Pseudomonas putida Detoxifying thioesterase of the phenylacetate degradation pathway (paaY) [Q88HR8]

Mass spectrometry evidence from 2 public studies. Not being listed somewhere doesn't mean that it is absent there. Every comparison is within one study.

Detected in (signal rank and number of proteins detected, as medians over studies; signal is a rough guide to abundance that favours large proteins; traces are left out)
  cultured cells; #1400 of 2600 (1 study)

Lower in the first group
  0.5 uM PQQ vs DMSO, start-phase culture [Pseudomonas putida KT2440 cells]: quantified only in DMSO start (n=4)
  50 uM PQQ vs DMSO, start-phase culture [Pseudomonas putida KT2440 cells]: quantified only in DMSO start (n=4)